**Fez1, Fasciculation and elongation protein zeta-1, Rattus norvegicus**

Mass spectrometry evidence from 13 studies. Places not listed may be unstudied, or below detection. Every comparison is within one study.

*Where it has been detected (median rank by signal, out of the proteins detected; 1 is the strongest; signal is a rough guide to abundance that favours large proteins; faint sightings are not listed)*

- nucleus accumbens	rank 2000 of 5900 (2 studies, 1300 to 2800)
- cortical neurons	rank 2400 of 4700 (1 study)
- cerebellum molecular layer	rank 3000 of 5100 (1 study)
- brain	rank 3300 of 6100 (2 studies, 2400 to 4100)
- cultured neuronal cells	rank 3300 of 6300 (1 study)
- spinal cord	rank 3300 of 6000 (2 studies, 2900 to 3800)
- cerebellar white matter	rank 3200 of 4900 (1 study)
- hippocampus	rank 4300 of 8000 (3 studies, 2700 to 5100)
- neurointermediate lobe of pituitary	rank 4700 of 7000 (1 study)

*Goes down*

- Staufen2 knockdown vs control shRNA [cultured cortical neurons of rat]: 1.8-fold (n=4)
- cryoapplication spinal cord injury site vs intact (15 h) [spinal cord of adult Sprague-Dawley rats]: 1.6-fold (n=2)